Title: Chlorocebus sabaeus SR-related CTD associated factor 1 (SCAF1) [A0A0D9S3X4]

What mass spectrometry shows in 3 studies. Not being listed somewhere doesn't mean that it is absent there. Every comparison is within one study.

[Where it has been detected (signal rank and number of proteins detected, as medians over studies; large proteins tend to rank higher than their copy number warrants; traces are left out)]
Vero E6 cells (Chlorocebus sabaeus with Severe acute respiratory syndrome coronavirus 2) [no. 1000 of 5200 (2 studies, 930 to 1100)]
Vero E6 cells [no. 1000 of 5100 (2 studies, 890 to 1100)]
COS-7 cells [no. 4000 of 7900 (1 study)]